# ZFR – Zinc finger RNA binding protein in Chlorocebus sabaeus

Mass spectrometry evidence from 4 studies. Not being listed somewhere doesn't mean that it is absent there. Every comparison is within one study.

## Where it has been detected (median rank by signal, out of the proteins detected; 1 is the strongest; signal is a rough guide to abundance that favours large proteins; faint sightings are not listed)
* COS-7 cells; #1400 of 7900 (1 study)
* Vero E6 cells (Chlorocebus sabaeus with Severe acute respiratory syndrome coronavirus 2); #1600 of 4400 (3 studies, 1400 to 1700)
* Vero E6 cells; #2000 of 5100 (2 studies, 1800 to 2300)